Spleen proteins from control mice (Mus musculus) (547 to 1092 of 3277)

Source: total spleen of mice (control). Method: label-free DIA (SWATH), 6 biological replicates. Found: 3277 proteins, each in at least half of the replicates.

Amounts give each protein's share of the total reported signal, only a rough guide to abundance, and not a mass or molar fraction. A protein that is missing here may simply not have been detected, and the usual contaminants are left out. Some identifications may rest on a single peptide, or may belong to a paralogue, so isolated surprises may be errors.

Aqp1 [Q02013]: 0.032%; Rpl28 [P41105]: 0.032%; Cat [P24270]: 0.032%; Eif3a [P23116]: 0.031%; Ranbp1 [P34022]: 0.031%; Nap1l1 [P28656]: 0.031%; Psmc6 [P62334]: 0.031%; Fkbp2 [P45878]: 0.031%; Sap18 [O55128]: 0.031%; Hdgf [P51859]: 0.031%; Apex1 [P28352]: 0.031%; Ndufab1 [Q9CR21]: 0.031%; Tcp1 [P11983]: 0.031%; Myl3 [P09542]: 0.031%; Grn [P28798]: 0.031%; Bin1 [O08539]: 0.031%; Rnh1 [Q91VI7]: 0.031%; Cpne1 [Q8C166]: 0.031%; Flnc [Q8VHX6]: 0.031%; Rps29 [P62274]: 0.031%; Prpf8 [Q99PV0]: 0.03%; Nudt21 [Q9CQF3]: 0.03%.
Dars1 [Q922B2]: 0.03%; Sar1a [P36536]: 0.03%; Alb [P07724]: 0.03%; Dock2 [Q8C3J5]: 0.03%; Ilf2 [Q9CXY6]: 0.03%; Tpm1 [P58771]: 0.03%; Ddx3x [Q62167]: 0.03%; Dnajc9 [Q91WN1]: 0.03%; Celf2 [Q9Z0H4]: 0.03%; Rnps1 [Q99M28]: 0.03%; Dazap1 [Q9JII5]: 0.03%; Acot7 [Q91V12]: 0.03%; Suclg1 [Q9WUM5]: 0.03%; Twf2 [Q9Z0P5]: 0.03%; Hmga1 [P17095]: 0.03%; Ephx1 [Q9D379]: 0.03%; Khdrbs1 [Q60749]: 0.03%; Ddx6 [P54823]: 0.03%; Acaa1a [Q921H8]: 0.029%; Cct7 [P80313]: 0.029%; Tor1aip1 [Q921T2]: 0.029%; Ctsh [P49935]: 0.029%.
Surf4 [Q64310]: 0.029%; Ctsz [Q9WUU7]: 0.029%; Coro1b [Q9WUM3]: 0.029%; Arl8b [Q9CQW2]: 0.029%; Immt [Q8CAQ8]: 0.029%; Epx [P49290]: 0.029%; Asah1 [Q9WV54]: 0.029%; Nans [Q99J77]: 0.029%; Pdcd4 [Q61823]: 0.029%; Prkcsh [O08795]: 0.029%; Cct5 [P80316]: 0.028%; Tap2 [P36371]: 0.028%; Cdc37 [Q61081]: 0.028%; Ptbp3 [Q8BHD7]: 0.028%; Psmc3 [O88685]: 0.028%; Tap1 [P21958]: 0.028%; Rhog [P84096]: 0.028%; Cuta [Q9CQ89]: 0.028%; Acads [Q07417]: 0.028%; Hmox1 [P14901]: 0.028%; Rpl36a [P83882]: 0.028%; Tecr [Q9CY27]: 0.028%.
Sec61b [Q9CQS8]: 0.028%; Atp5if1 [O35143]: 0.028%; Actn4 [P57780]: 0.027%; Ms4a1 [P19437]: 0.027%; Gatd3 [Q9D172]: 0.027%; Pnp [P23492]: 0.027%; Vcl [Q64727]: 0.027%; Fen1 [P39749]: 0.027%; Ifi30 [Q9ESY9]: 0.027%; Plbd1 [Q8VCI0]: 0.027%; Creg1 [O88668]: 0.027%; Ruvbl2 [Q9WTM5]: 0.027%; H2-DMb1 [P35737]: 0.027%; Top1 [Q04750]: 0.027%; Cpox [P36552]: 0.027%; Bax [Q07813]: 0.027%; Acot2 [Q9QYR9]: 0.026%; Gm2a [Q60648]: 0.026%; Eif6 [O55135]: 0.026%; Serbp1 [Q9CY58]: 0.026%; Rbm14 [Q8C2Q3]: 0.026%; Gsto1 [O09131]: 0.026%.
Stoml2 [Q99JB2]: 0.026%; Dnajc8 [Q6NZB0]: 0.026%; Tmed10 [Q9D1D4]: 0.026%; Hprt1 [P00493]: 0.026%; Eif2s1 [Q6ZWX6]: 0.026%; Tbc1d8b [A3KGB4]: 0.026%; Timm8a1 [Q9WVA2]: 0.026%; Atp1a1 [Q8VDN2]: 0.026%; Adh5 [P28474]: 0.026%; Sec61a1 [P61620]: 0.026%; Mtatp8 [P03930]: 0.026%; Elane [Q3UP87]: 0.026%; Gpd2 [Q64521]: 0.025%; Ptprcap [Q64697]: 0.025%; Stt3a [P46978]: 0.025%; Dbi [P31786]: 0.025%; Atp5mj [P56379]: 0.025%; M6pr [P24668]: 0.025%; Sucla2 [Q9Z2I9]: 0.025%; Fmnl1 [Q9JL26]: 0.025%; Tcof1 [O08784]: 0.025%; Skp1 [Q9WTX5]: 0.025%.
Atp2a3 [Q64518]: 0.025%; Fgb [Q8K0E8]: 0.025%; Pabpn1 [Q8CCS6]: 0.025%; Rab8a [P55258]: 0.025%; Atp5mk [Q78IK2]: 0.025%; Api5 [O35841]: 0.025%; Tpm4 [Q6IRU2]: 0.025%; Nsf [P46460]: 0.025%; Srsf6 [Q3TWW8]: 0.025%; Pck2 [Q8BH04]: 0.025%; Cyb5r3 [Q9DCN2]: 0.025%; Srm [Q64674]: 0.025%; Cd44 [P15379]: 0.025%; Timm13 [P62075]: 0.024%; Tmod3 [Q9JHJ0]: 0.024%; Sptan1 [P16546]: 0.024%; Vasp [P70460]: 0.024%; Rpl21 [O09167]: 0.024%; Cyba [Q61462]: 0.024%; Ndufb10 [Q9DCS9]: 0.024%; Cndp2 [Q9D1A2]: 0.024%; Rps27 [Q6ZWU9]: 0.024%.
Prmt1 [Q9JIF0]: 0.024%; Rbbp4 [Q60972]: 0.024%; Stim1 [P70302]: 0.024%; Actl6a [Q9Z2N8]: 0.024%; Psmb8 [P28063]: 0.024%; H2bc26/H2bu2 [Q8CGP0]: 0.024%; Pitpna [P53810]: 0.024%; Septin7 [O55131]: 0.024%; Mybbp1a [Q7TPV4]: 0.024%; H2ac20/Hist2h2aa1 [Q64523]: 0.024%; Bub3 [Q9WVA3]: 0.024%; Snrpa1 [P57784]: 0.024%; Oat [P29758]: 0.024%; Idh3g [P70404]: 0.024%; Erh [P84089]: 0.024%; Scp2 [P32020]: 0.024%; Gpd1l [Q3ULJ0]: 0.024%; Ca2 [P00920]: 0.023%; Rab8b [P61028]: 0.023%; Lamtor3 [O88653]: 0.023%; Vapa [Q9WV55]: 0.023%; Snd1 [Q78PY7]: 0.023%.
H2-Q7 [P14429]: 0.023%; Mlec [Q6ZQI3]: 0.023%; Hnrnpdl [Q9Z130]: 0.023%; Septin1 [P42209]: 0.023%; Sfxn1 [Q99JR1]: 0.023%; Cbx1 [P83917]: 0.023%; Ptpa [P58389]: 0.023%; Rars1 [Q9D0I9]: 0.023%; Ddx17 [Q501J6]: 0.023%; Ssrp1 [Q08943]: 0.023%; Derl1 [Q99J56]: 0.023%; Dpp3 [Q99KK7]: 0.023%; Ndufa10 [Q99LC3]: 0.023%; Wipf1 [Q8K1I7]: 0.023%; Glrx5 [Q80Y14]: 0.023%; Lamp1 [P11438]: 0.023%; H1-3 [P43277]: 0.023%; Ybx1 [P62960]: 0.023%; Acadm [P45952]: 0.022%; Rab14 [Q91V41]: 0.022%; Dpysl2 [O08553]: 0.022%; Eftud2 [O08810]: 0.022%.
Myo1g [Q5SUA5]: 0.022%; Cyb5a [P56395]: 0.022%; Naxe [Q8K4Z3]: 0.022%; Fkbp1a [P26883]: 0.022%; Dstn [Q9R0P5]: 0.022%; Srsf10 [Q9R0U0]: 0.022%; Tmed9 [Q99KF1]: 0.022%; Cpsf3 [Q9QXK7]: 0.022%; Eif3g [Q9Z1D1]: 0.022%; Cad [B2RQC6]: 0.022%; Rbm8a [Q9CWZ3]: 0.022%; Tgm2 [P21981]: 0.022%; Erp44 [Q9D1Q6]: 0.022%; Sp110 [Q8BVK9]: 0.022%; Rad23b [P54728]: 0.022%; Znf207 [Q9JMD0]: 0.022%; Ndufb8 [Q9D6J5]: 0.022%; Rps15 [P62843]: 0.022%; Ahsa1 [Q8BK64]: 0.021%; Decr1 [Q9CQ62]: 0.021%; Fkbp3 [Q62446]: 0.021%; Blmh [Q8R016]: 0.021%.
Sun2 [Q8BJS4]: 0.021%; Lonp1 [Q8CGK3]: 0.021%; Lrpprc [Q6PB66]: 0.021%; Atp6v1a [P50516]: 0.021%; Rsu1 [Q01730]: 0.021%; Psip1 [Q99JF8]: 0.021%; Snrnp200 [Q6P4T2]: 0.021%; Gnb1 [P62874]: 0.021%; Rab2a [P53994]: 0.021%; Stmn1 [P54227]: 0.021%; Tfrc [Q62351]: 0.021%; Ndufs2 [Q91WD5]: 0.021%; Napa [Q9DB05]: 0.021%; Cept1 [Q8BGS7]: 0.021%; Cdipt [Q8VDP6]: 0.021%; Nipsnap3b [Q9CQE1]: 0.021%; Raver1 [Q9CW46]: 0.021%; Ndufb6 [Q3UIU2]: 0.021%; Atp6v0d1 [P51863]: 0.021%; Ndufb11 [O09111]: 0.021%; Gls [D3Z7P3]: 0.021%; C1qbp [O35658]: 0.021%.
Itga2b [Q9QUM0]: 0.021%; Dad1 [P61804]: 0.021%; Tmem14c [Q9CQN6]: 0.021%; Pak2 [Q8CIN4]: 0.021%; Pglyrp1 [O88593]: 0.021%; Glo1 [Q9CPU0]: 0.021%; Drap1 [Q9D6N5]: 0.021%; Eif3f [Q9DCH4]: 0.02%; Igkc [P01837]: 0.02%; Ddt [O35215]: 0.02%; Snrpd1 [P62315]: 0.02%; Sec22b [O08547]: 0.02%; Arhgap45 [Q3TBD2]: 0.02%; Plcg2 [Q8CIH5]: 0.02%; Cybb [Q61093]: 0.02%; Sh3kbp1 [Q8R550]: 0.02%; Dnpep [Q9Z2W0]: 0.02%; Ivd [Q9JHI5]: 0.02%; Nutf2 [P61971]: 0.02%; Retnlg [Q8K426]: 0.02%; Isg15 [Q64339]: 0.02%; Mthfd1 [Q922D8]: 0.02%.
Sars1 [P26638]: 0.02%; Cpne3 [Q8BT60]: 0.02%; Sptbn1 [Q62261]: 0.02%; Gzma [P11032]: 0.02%; Sh3bgrl [Q9JJU8]: 0.02%; Nop10 [Q9CQS2]: 0.02%; Plgrkt [Q9D3P8]: 0.02%; Psmb3 [Q9R1P1]: 0.02%; Tpt1 [P63028]: 0.02%; Hcfc1 [Q61191]: 0.02%; Pygb [Q8CI94]: 0.02%; Dnm2 [P39054]: 0.02%; Ppid [Q9CR16]: 0.02%; Manf [Q9CXI5]: 0.02%; Rbm25 [B2RY56]: 0.02%; Tubb2a [Q7TMM9]: 0.02%; Septin6 [Q9R1T4]: 0.02%; Syk [P48025]: 0.02%; Snrpa [Q62189]: 0.02%; Rttn [Q8R4Y8]: 0.02%; Tubb1 [A2AQ07]: 0.02%; Snx5 [Q9D8U8]: 0.02%.
Rpia [P47968]: 0.02%; Mbnl1 [Q9JKP5]: 0.02%; Trmt112 [Q9DCG9]: 0.02%; Snx3 [O70492]: 0.02%; Pycard [Q9EPB4]: 0.02%; Txndc17 [Q9CQM5]: 0.02%; Ndufa11 [Q9D8B4]: 0.02%; Nt5c [Q9JM14]: 0.02%; Mmp9 [P41245]: 0.02%; Oxct1 [Q9D0K2]: 0.02%; Mt-Cyb [P00158]: 0.02%; Dync1h1 [Q9JHU4]: 0.02%; Rprd1b [Q9CSU0]: 0.02%; Ckb [Q04447]: 0.02%; Acly [Q91V92]: 0.02%; Dbnl [Q62418]: 0.02%; Mtarc2 [Q922Q1]: 0.019%; Lnpep [Q8C129]: 0.019%; Hk1 [P17710]: 0.019%; Me2 [Q99KE1]: 0.019%; Mrpl12 [Q9DB15]: 0.019%; Sptb [P15508]: 0.019%.
Gpx4 [O70325]: 0.019%; Sfxn3 [Q91V61]: 0.019%; Tmx3 [Q8BXZ1]: 0.019%; Prpf31 [Q8CCF0]: 0.019%; Wars1 [P32921]: 0.019%; Swap70 [Q6A028]: 0.019%; Acp1 [Q9D358]: 0.019%; Ndufa9 [Q9DC69]: 0.019%; Copa [Q8CIE6]: 0.019%; Ap2m1 [P84091]: 0.019%; Magoh/Magohb [P61327]: 0.019%; Uqcr10 [Q8R1I1]: 0.019%; Dynll2 [Q9D0M5]: 0.019%; Lman2 [Q9DBH5]: 0.019%; Btf3 [Q64152]: 0.019%; Eif3c [Q8R1B4]: 0.019%; Ccar2 [Q8VDP4]: 0.019%; Mcm5 [P49718]: 0.019%; P01864 (Ig gamma-2A chain C region secreted form): 0.019%; Ap2a1 [P17426]: 0.019%; Rpl29 [P47915]: 0.019%; Glyr1 [Q922P9]: 0.019%.
Pdlim1 [O70400]: 0.019%; Mogs [Q80UM7]: 0.019%; Ubqln1 [Q8R317]: 0.019%; Dr1 [Q91WV0]: 0.018%; Prkacb [P68181]: 0.018%; Ncf1 [Q09014]: 0.018%; Ncf2 [O70145]: 0.018%; Stx7 [O70439]: 0.018%; Pura [P42669]: 0.018%; Sec11c [Q9D8V7]: 0.018%; Ap2b1 [Q9DBG3]: 0.018%; Sting1 [Q3TBT3]: 0.018%; Rpl37a [P61514]: 0.018%; Alox5ap [P30355]: 0.018%; Mtpn [P62774]: 0.018%; Cybc1 [Q3TYS2]: 0.018%; H1-0 [P10922]: 0.018%; Rprml [Q3URD2]: 0.018%; Lypla1 [P97823]: 0.018%; Anxa3 [O35639]: 0.018%; Eif2s3x [Q9Z0N1]: 0.018%; Prkar1a [Q9DBC7]: 0.018%.
Ndufv1 [Q91YT0]: 0.018%; Pdcd6ip [Q9WU78]: 0.018%; Sf3a3 [Q9D554]: 0.018%; Eml4 [Q3UMY5]: 0.018%; Ufm1 [P61961]: 0.018%; Smu1 [Q3UKJ7]: 0.018%; Tpd52 [Q62393]: 0.018%; Txnl1 [Q8CDN6]: 0.018%; Ubtf [P25976]: 0.018%; Ctsg [P28293]: 0.018%; Lsm8 [Q6ZWM4]: 0.018%; Arcn1 [Q5XJY5]: 0.018%; Nucks1 [Q80XU3]: 0.018%; Anxa11 [P97384]: 0.018%; Cd37 [Q61470]: 0.018%; Smap2 [Q7TN29]: 0.018%; Lsm4 [Q9QXA5]: 0.018%; Cisd2 [Q9CQB5]: 0.017%; Xpo1 [Q6P5F9]: 0.017%; Rab21 [P35282]: 0.017%; Aldh18a1 [Q9Z110]: 0.017%; Uchl3 [Q9JKB1]: 0.017%.
Wdr43 [Q6ZQL4]: 0.017%; Psmc2 [P46471]: 0.017%; Pcna [P17918]: 0.017%; Grpel1 [Q99LP6]: 0.017%; Supt16h [Q920B9]: 0.017%; Mapk1 [P63085]: 0.017%; Ddb1 [Q3U1J4]: 0.017%; Thrap3 [Q569Z6]: 0.017%; Eprs1 [Q8CGC7]: 0.017%; P01638 (Ig kappa chain V-V region L6): 0.017%; Copg1 [Q9QZE5]: 0.017%; Safb2 [Q80YR5]: 0.017%; Itgam [P05555]: 0.017%; Ilk [O55222]: 0.017%; Dpy30 [Q99LT0]: 0.017%; Xrn2 [Q9DBR1]: 0.017%; Nup210 [Q9QY81]: 0.017%; Lamtor5 [Q9D1L9]: 0.017%; Prpf40a [Q9R1C7]: 0.017%; Pdcd6 [P12815]: 0.017%; Ifi35 [Q9D8C4]: 0.017%; Ak3 [Q9WTP7]: 0.017%.
Rangap1 [P46061]: 0.017%; Eif3k [Q9DBZ5]: 0.017%; Dock8 [Q8C147]: 0.017%; Arhgap1 [Q5FWK3]: 0.017%; Capns1 [O88456]: 0.017%; Uqcrb [Q9D855]: 0.017%; Snx12 [O70493]: 0.017%; Coro1c [Q9WUM4]: 0.017%; Eif3b [Q8JZQ9]: 0.017%; Tpd52l2 [Q9CYZ2]: 0.017%; Tomm40 [Q9QYA2]: 0.017%; Npm3 [Q9CPP0]: 0.017%; Cd79b [P15530]: 0.017%; Srrt [Q99MR6]: 0.017%; Ppa1 [Q9D819]: 0.017%; Acin1 [Q9JIX8]: 0.017%; Eif3e [P60229]: 0.017%; Ndufb1 [P0DN34]: 0.017%; Napsa [O09043]: 0.017%; Hp [Q61646]: 0.017%; Uggt1 [Q6P5E4]: 0.017%; Lims1 [Q99JW4]: 0.017%.
Pgrmc1 [O55022]: 0.017%; Vps4b [P46467]: 0.017%; Lamp2 [P17047]: 0.016%; Suclg2 [Q9Z2I8]: 0.016%; Tbca [P48428]: 0.016%; Ndufs5 [Q99LY9]: 0.016%; Pfas [Q5SUR0]: 0.016%; Isoc1 [Q91V64]: 0.016%; Luc7l2 [Q7TNC4]: 0.016%; Bcat2 [O35855]: 0.016%; Sephs1 [Q8BH69]: 0.016%; Aldh9a1 [Q9JLJ2]: 0.016%; Pgp [Q8CHP8]: 0.016%; Add1 [Q9QYC0]: 0.016%; Inpp5d [Q9ES52]: 0.016%; Phf5a [P83870]: 0.016%; Tmem33 [Q9CR67]: 0.016%; Ipo5 [Q8BKC5]: 0.016%; Atp6v1b2 [P62814]: 0.016%; Hexa [P29416]: 0.016%; Chmp4b [Q9D8B3]: 0.016%; Mtap [Q9CQ65]: 0.016%.
Hnrnpul1 [Q8VDM6]: 0.016%; Bcap31 [Q61335]: 0.016%; Ostc [Q78XF5]: 0.016%; Safb [D3YXK2]: 0.016%; Stk24 [Q99KH8]: 0.016%; Nfkb1 [P25799]: 0.016%; Ppih [Q9D868]: 0.016%; Abcb6 [Q9DC29]: 0.016%; Gnai3 [Q9DC51]: 0.016%; Mob1b/Mob1a [Q8BPB0]: 0.016%; G3bp1 [P97855]: 0.016%; Plek [Q9JHK5]: 0.016%; Hmgcl [P38060]: 0.016%; Tma7 [Q8K003]: 0.016%; Grhpr [Q91Z53]: 0.016%; Vrk1 [Q80X41]: 0.016%; Ddx39a [Q8VDW0]: 0.016%; Eif5 [P59325]: 0.016%; Fth1 [P09528]: 0.016%; Samm50 [Q8BGH2]: 0.016%; Kars1 [Q99MN1]: 0.016%; Ap1b1 [O35643]: 0.016%.
Spcs1 [Q9D958]: 0.016%; Eif3l [Q8QZY1]: 0.016%; Impdh2 [P24547]: 0.016%; Adsl [P54822]: 0.016%; Sf3b6 [P59708]: 0.016%; Cbx5 [Q61686]: 0.016%; Nexn [Q7TPW1]: 0.016%; Ddx1 [Q91VR5]: 0.016%; Ehd1 [Q9WVK4]: 0.016%; Capn1 [O35350]: 0.016%; Aip [O08915]: 0.016%; Nasp [Q99MD9]: 0.016%; Cstf2 [Q8BIQ5]: 0.015%; Csrp1 [P97315]: 0.015%; Uba2 [Q9Z1F9]: 0.015%; Ass1 [P16460]: 0.015%; Glod4 [Q9CPV4]: 0.015%; Armc10 [Q9D0L7]: 0.015%; Ptpn1 [P35821]: 0.015%; Bak1 [O08734]: 0.015%; Gars1 [Q9CZD3]: 0.015%; Mtf2 [Q02395]: 0.015%.
P01881 (Ig delta chain C region secreted form): 0.015%; Arhgap25 [Q8BYW1]: 0.015%; Cpsf6 [Q6NVF9]: 0.015%; Prxl2a [Q9CYH2]: 0.015%; Ppp1r7 [Q3UM45]: 0.015%; Adpgk [Q8VDL4]: 0.015%; Psmc4 [P54775]: 0.015%; Chd4 [Q6PDQ2]: 0.015%; Atp6v0c [P63082]: 0.015%; Prtn3 [Q61096]: 0.015%; Smarcc2 [Q6PDG5]: 0.015%; Prpsap2 [Q8R574]: 0.015%; Srsf9 [Q9D0B0]: 0.015%; Spta1 [P08032]: 0.015%; Rtn4 [Q99P72]: 0.015%; Timm50 [Q9D880]: 0.015%; Grk2 [Q99MK8]: 0.015%; Usp39 [Q3TIX9]: 0.015%; Pdcd10 [Q8VE70]: 0.015%; Erap1 [Q9EQH2]: 0.015%; Baz1b [Q9Z277]: 0.015%; Lgals9 [O08573]: 0.015%.
Lsm7 [Q9CQQ8]: 0.015%; Pld3 [O35405]: 0.015%; Adh7 [Q64437]: 0.015%; Sf3a1 [Q8K4Z5]: 0.015%; Glrx3 [Q9CQM9]: 0.015%; Tfam [P40630]: 0.015%; Ccar1 [Q8CH18]: 0.015%; Dpm1 [O70152]: 0.015%; Lap3 [Q9CPY7]: 0.015%; Letm1 [Q9Z2I0]: 0.015%; Mat2b [Q99LB6]: 0.015%; Arf6 [P62331]: 0.015%; Atp5f1e [P56382]: 0.015%; Tpp1 [O89023]: 0.015%; Got1 [P05201]: 0.015%; Cnp [P16330]: 0.015%; Cyfip2 [Q5SQX6]: 0.015%; Prkcb [P68404]: 0.015%; Wasf2 [Q8BH43]: 0.015%; Hsd11b1 [P50172]: 0.015%; RTRAF [Q9CQE8]: 0.015%; Actr1a [P61164]: 0.015%.
Vrk3 [Q8K3G5]: 0.015%; Rad21 [Q61550]: 0.015%; Mtrex [Q9CZU3]: 0.015%; Mtdh [Q80WJ7]: 0.015%; Ikzf3 [O08900]: 0.015%; Get3 [O54984]: 0.015%; Psmd13 [Q9WVJ2]: 0.015%; Numa1 [E9Q7G0]: 0.015%; Kras [P32883]: 0.015%; Rab18 [P35293]: 0.015%; Cab39 [Q06138]: 0.015%; Rtcb [Q99LF4]: 0.015%; Atp6v1e1 [P50518]: 0.015%; Uap1l1 [Q3TW96]: 0.015%; Isoc2a [P85094]: 0.015%; Psmd14 [O35593]: 0.015%; Mta2 [Q9R190]: 0.014%; Cdv3 [Q4VAA2]: 0.014%; Crkl [P47941]: 0.014%; Aifm1 [Q9Z0X1]: 0.014%; Gstm1 [P10649]: 0.014%; Efhd2 [Q9D8Y0]: 0.014%.
Hsd17b12 [O70503]: 0.014%; Rab6a [P35279]: 0.014%; Dctn2 [Q99KJ8]: 0.014%; Ly6d [P35459]: 0.014%; Glb1 [P23780]: 0.014%; Hsd17b4 [P51660]: 0.014%; Unc93b1 [Q8VCW4]: 0.014%; Eif4b [Q8BGD9]: 0.014%; Puf60 [Q3UEB3]: 0.014%; Cbfb [Q08024]: 0.014%; Apip [Q9WVQ5]: 0.014%; Mtch2 [Q791V5]: 0.014%; Hars1 [Q61035]: 0.014%; Marcks [P26645]: 0.014%; Vps35 [Q9EQH3]: 0.014%; Gpsm3 [Q3U1Z5]: 0.014%; Thumpd1 [Q99J36]: 0.014%; Ethe1 [Q9DCM0]: 0.014%.